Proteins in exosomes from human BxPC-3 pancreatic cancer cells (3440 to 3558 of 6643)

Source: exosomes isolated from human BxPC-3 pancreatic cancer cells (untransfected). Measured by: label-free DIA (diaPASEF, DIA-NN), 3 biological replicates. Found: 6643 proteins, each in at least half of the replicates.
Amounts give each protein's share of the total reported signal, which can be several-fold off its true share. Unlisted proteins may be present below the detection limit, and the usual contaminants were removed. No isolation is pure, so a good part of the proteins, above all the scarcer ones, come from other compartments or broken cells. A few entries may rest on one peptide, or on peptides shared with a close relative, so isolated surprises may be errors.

rank	gene	protein id	protein	abundance (ppm)	seen in	known location
3440	ABCA1	O95477	Phospholipid-transporting ATPase ABCA1	35	3/3	cell membrane and endosome
3441	PI4KB	Q9UBF8	Phosphatidylinositol 4-kinase beta	35	3/3	endomembrane system and mitochondrion
3442	SHKBP1	Q8TBC3	SH3KBP1-binding protein 1	35	3/3	lysosome
3443	ACTR6	Q9GZN1	Actin-related protein 6	35	3/3	cytoplasm and cytoskeleton
3444	SLC11A2	P49281	Natural resistance-associated macrophage protein 2	35	3/3	early endosome membrane and apical cell membrane
3445	GTPBP2	Q9BX10	GTP-binding protein 2	35	3/3	
3446	MED20	Q9H944	Mediator of RNA polymerase II transcription subunit 20	35	3/3	nucleus
3447	CAST	P20810	Calpastatin	35	3/3	
3448	MINPP1	Q9UNW1	Multiple inositol polyphosphate phosphatase 1	35	3/3	endoplasmic reticulum and secreted
3449	KMT2A	Q03164	Histone-lysine N-methyltransferase 2A	35	3/3	nucleus
3450	PAN3	Q58A45	PAN2-PAN3 deadenylation complex subunit PAN3	35	3/3	cytoplasm and p-body
3451	PPM1F	P49593	Protein phosphatase 1F	35	3/3	
3452	SLC7A5	Q01650	Large neutral amino acids transporter small subunit 1	35	3/3	apical cell membrane and cell membrane
3453	A0A087WZB1	A0A087WZB1	NADH-cytochrome b5 reductase 3	35	2/3	
3454	PPP2R5C	Q13362	Serine/threonine-protein phosphatase 2A 56 kDa regulatory subunit gamma isoform	35	3/3	nucleus and chromosome
3455	ASH2L	Q9UBL3	Set1/Ash2 histone methyltransferase complex subunit ASH2	35	3/3	nucleus
3456	CLPP	Q16740	ATP-dependent Clp protease proteolytic subunit, mitochondrial	35	3/3	mitochondrion
3457	OGFR	Q9NZT2	Opioid growth factor receptor	35	3/3	cytoplasm and nucleus
3458	MRPL19	P49406	Large ribosomal subunit protein bL19m	35	3/3	mitochondrion
3459	LIN7A	O14910	Protein lin-7 homolog A	35	3/3	cell membrane and basolateral cell membrane
3460	FMNL3	Q8IVF7	Formin-like protein 3	35	3/3	cytoplasm and cell membrane
3461	TIMM8A	O60220	Mitochondrial import inner membrane translocase subunit Tim8 A	35	3/3	mitochondrion
3462	TFB2M	Q9H5Q4	Dimethyladenosine transferase 2, mitochondrial	35	3/3	mitochondrion
3463	F8A1	P23610	40-kDa huntingtin-associated protein	35	3/3	cytoplasm and nucleus
3464	ZC3H11A	O75152	Zinc finger CCCH domain-containing protein 11A	35	3/3	nucleus
3465	POLR2H	P52434	DNA-directed RNA polymerases I, II, and III subunit RPABC3	35	3/3	nucleus and nucleolus
3466	CIRBP	Q14011	Cold-inducible RNA-binding protein	35	3/3	nucleus and nucleoplasm
3467	PINLYP	A6NC86	phospholipase A2 inhibitor and Ly6/PLAUR domain-containing protein	35	3/3	secreted
3468	PSMG3	Q9BT73	Proteasome assembly chaperone 3	35	3/3	
3469	RSRC1	Q96IZ7	Serine/Arginine-related protein 53	35	3/3	nucleus and cytoplasm
3470	DHX58	Q96C10	ATP-dependent RNA helicase DHX58	35	3/3	cytoplasm
3471	IVD	P26440	Isovaleryl-CoA dehydrogenase, mitochondrial	35	3/3	mitochondrion
3472	CNN3	Q15417	Calponin-3	35	3/3	
3473	CHST11	Q9NPF2	Carbohydrate sulfotransferase 11	35	3/3	Golgi
3474	TRMT10C	Q7L0Y3	tRNA methyltransferase 10 homolog C	35	3/3	mitochondrion
3475	TRAPPC1	Q9Y5R8	Trafficking protein particle complex subunit 1	35	3/3	Golgi and endoplasmic reticulum
3476	CXXC1	Q9P0U4	CXXC-type zinc finger protein 1	35	3/3	nucleus
3477	HAGH	Q16775	Hydroxyacylglutathione hydrolase, mitochondrial	35	3/3	mitochondrion and cytoplasm
3478	CCM2	Q9BSQ5	Cerebral cavernous malformations 2 protein	35	3/3	cytoplasm
3479	SDSL	Q96GA7	Serine dehydratase-like	35	3/3	
3480	NOL11	Q9H8H0	Nucleolar protein 11	35	3/3	nucleus and nucleolus
3481	MTDH	Q86UE4	Protein LYRIC	35	3/3	endoplasmic reticulum and nucleus
3482	NIF3L1	Q9GZT8	NIF3-like protein 1	35	3/3	cytoplasm and nucleus
3483	EXOSC1	Q9Y3B2	Exosome complex component CSL4	35	3/3	nucleus and nucleolus
3484	PLCB2	Q00722	1-phosphatidylinositol 4,5-bisphosphate phosphodiesterase beta-2	34	3/3	
3485	WDHD1	O75717	WD repeat and HMG-box DNA-binding protein 1	34	3/3	nucleus and nucleoplasm
3486	FGD3	Q5JSP0	FYVE, RhoGEF and PH domain-containing protein 3	34	3/3	cytoplasm and cytoskeleton
3487	SAMD9	Q5K651	Sterile alpha motif domain-containing protein 9	34	3/3	cytoplasm
3488	FRMD8	Q9BZ67	FERM domain-containing protein 8	34	3/3	cytoplasm and cytosol
3489	PSME4	Q14997	Proteasome activator complex subunit 4	34	3/3	cytoplasm and cytosol
3490	PCDHGC3	Q9UN70	Protocadherin gamma-C3	34	3/3	cell membrane
3491	LMBRD2	Q68DH5	G-protein coupled receptor-associated protein LMBRD2	34	3/3	cell membrane
3492	PRKAR2B	P31323	cAMP-dependent protein kinase type II-beta regulatory subunit	34	3/3	cytoplasm and cell membrane
3493	NOC4L	Q9BVI4	Nucleolar complex protein 4 homolog	34	3/3	nucleus and nucleolus
3494	UBE2K	P61086	Ubiquitin-conjugating enzyme E2 K	34	3/3	cytoplasm
3495	SGK3	Q96BR1	Serine/threonine-protein kinase Sgk3	34	3/3	cytoplasmic vesicle and early endosome
3496	PTPRG	P23470	Receptor-type tyrosine-protein phosphatase gamma	34	3/3	membrane
3497	STAT5A	P42229	Signal transducer and activator of transcription 5A	34	3/3	cytoplasm and nucleus
3498	APAF1	O14727	Apoptotic protease-activating factor 1	34	3/3	cytoplasm
3499	N4BP2L1	Q5TBK1	NEDD4-binding protein 2-like 1	34	3/3	
3500	CASP1	P29466	Caspase-1	34	3/3	cytoplasm and cell membrane
3501	SUN2	Q9UH99	SUN domain-containing protein 2	34	3/3	nucleus and endosome membrane
3502	CRNKL1	Q9BZJ0	Crooked neck-like protein 1	34	3/3	nucleus
3503	HLA-E	P13747	HLA class I histocompatibility antigen, alpha chain E	34	3/3	cell membrane and Golgi
3504	IDH3B	O43837	Isocitrate dehydrogenase [NAD] subunit beta, mitochondrial	34	3/3	mitochondrion
3505	PDIA5	Q14554	Protein disulfide-isomerase A5	34	3/3	endoplasmic reticulum
3506	CHSY1	Q86X52	Chondroitin sulfate synthase 1	34	3/3	Golgi and secreted
3507	WDR4	P57081	tRNA (guanine-N(7)-)-methyltransferase non-catalytic subunit WDR4	34	3/3	nucleus and chromosome
3508	UNC119B	A6NIH7	Protein unc-119 homolog B	34	3/3	cell projection and cilium
3509	TNFSF14	O43557	Tumor necrosis factor ligand superfamily member 14	34	3/3	cell membrane and secreted
3510	IMP3	Q9NV31	U3 small nucleolar ribonucleoprotein protein IMP3	34	3/3	nucleus and nucleolus
3511	THUMPD3	Q9BV44	tRNA (guanine(6)-N(2))-methyltransferase THUMP3	34	3/3	cytoplasm
3512	GKN2	Q86XP6	Gastrokine-2	34	3/3	secreted
3513	DGLUCY	Q7Z3D6	D-glutamate cyclase, mitochondrial	34	3/3	mitochondrion
3514	PDPK1	O15530	3-phosphoinositide-dependent protein kinase 1	34	3/3	cytoplasm and nucleus
3515	MRPL41	Q8IXM3	Large ribosomal subunit protein mL41	34	3/3	mitochondrion
3516	IRAK4	Q9NWZ3	Interleukin-1 receptor-associated kinase 4	34	3/3	cytoplasm
3517	RNGTT	O60942	mRNA-capping enzyme	34	3/3	nucleus
3518	GBF1	Q92538	Golgi-specific brefeldin A-resistance guanine nucleotide exchange factor 1	34	3/3	Golgi and endoplasmic reticulum
3519	LIPF	P07098	Gastric triacylglycerol lipase	34	3/3	secreted
3520	MRPL1	Q9BYD6	Large ribosomal subunit protein uL1m	34	3/3	mitochondrion
3521	INTS2	Q9H0H0	Integrator complex subunit 2	34	3/3	nucleus and cytoplasm
3522	MYO5A	Q9Y4I1	Unconventional myosin-Va	34	3/3	
3523	AOC1	P19801	Diamine oxidase [copper-containing]	34	3/3	secreted and extracellular space
3524	ATP11A	P98196	Phospholipid-transporting ATPase IH	34	3/3	cell membrane and early endosome
3525	ITPR3	Q14573	Inositol 1,4,5-trisphosphate-gated calcium channel ITPR3	34	3/3	endoplasmic reticulum and cytoplasmic vesicle
3526	WDR37	Q9Y2I8	WD repeat-containing protein 37	34	3/3	cytoplasm and nucleus
3527	GTF3C2	Q8WUA4	General transcription factor 3C polypeptide 2	34	3/3	nucleus
3528	ARHGAP35	Q9NRY4	Rho GTPase-activating protein 35	34	3/3	cytoplasm and cytoskeleton
3529	ENY2	Q9NPA8	Transcription and mRNA export factor ENY2	34	3/3	nucleus and nucleoplasm
3530	TSPAN5	P62079	Tetraspanin-5	34	3/3	cell membrane
3531	ZC3H7A	Q8IWR0	Zinc finger CCCH domain-containing protein 7A	34	3/3	nucleus
3532	NKIRAS2	Q9NYR9	NF-kappa-B inhibitor-interacting Ras-like protein 2	34	3/3	cytoplasm
3533	SSH3	Q8TE77	Protein phosphatase Slingshot homolog 3	34	3/3	cytoplasm and cytoskeleton
3534	DPP8	Q6V1X1	Dipeptidyl peptidase 8	34	3/3	cytoplasm
3535	RPRD1B	Q9NQG5	Regulation of nuclear pre-mRNA domain-containing protein 1B	34	3/3	nucleus
3536	TBRG4	Q969Z0	FAST kinase domain-containing protein 4	34	3/3	mitochondrion
3537	SLC5A6	Q9Y289	Sodium-dependent multivitamin transporter	34	3/3	cell membrane and apical cell membrane
3538	GGPS1	O95749	Geranylgeranyl pyrophosphate synthase	34	3/3	cytoplasm and perinuclear region
3539	METTL3	Q86U44	N(6)-adenosine-methyltransferase catalytic subunit METTL3	34	3/3	nucleus and cytoplasm
3540	HINT3	Q9NQE9	Adenosine 5'-monophosphoramidase HINT3	34	3/3	cytoplasm and nucleus
3541	ACTR10	Q9NZ32	Actin-related protein 10	34	3/3	cytoplasm and cytoskeleton
3542	CASP8	Q14790	Caspase-8	33	3/3	cytoplasm and nucleus
3543	CYB5R4	Q7L1T6	Cytochrome b5 reductase 4	33	3/3	endoplasmic reticulum
3544	ADISSP	Q9GZN8	Adipose-secreted signaling protein	33	3/3	secreted
3545	ARL15	Q9NXU5	ADP-ribosylation factor-like protein 15	33	3/3	
3546	PIGT	Q969N2	GPI-anchor transamidase component PIGT	33	3/3	endoplasmic reticulum
3547	HDAC6	Q9UBN7	Protein deacetylase HDAC6	33	3/3	cytoplasm and cytoskeleton
3548	SLC12A2	P55011	Solute carrier family 12 member 2	33	3/3	basolateral cell membrane
3549	SDF4	Q9BRK5	45 kDa calcium-binding protein	33	3/3	Golgi and cytoplasm
3550	DNAJC21	Q5F1R6	DnaJ homolog subfamily C member 21	33	3/3	cytoplasm and nucleus
3551	KIF14	Q15058	Kinesin-like protein KIF14	33	3/3	nucleus and cytoplasm
3552	GIPC1	O14908	PDZ domain-containing protein GIPC1	33	3/3	cytoplasm and membrane
3553	RASA2	Q15283	Ras GTPase-activating protein 2	33	3/3	cytoplasm and perinuclear region
3554	SNTB2	Q13425	Beta-2-syntrophin	33	3/3	membrane and cytoplasmic vesicle
3555	ANAPC1	Q9H1A4	Anaphase-promoting complex subunit 1	33	3/3	
3556	PRMT3	O60678	Protein arginine N-methyltransferase 3	33	3/3	cytoplasm and cytosol
3557	TJP2	Q9UDY2	Tight junction protein 2	33	3/3	cell junction and adherens junction
3558	GPCPD1	Q9NPB8	Glycerophosphocholine phosphodiesterase GPCPD1	33	3/3	cytoplasm and cytosol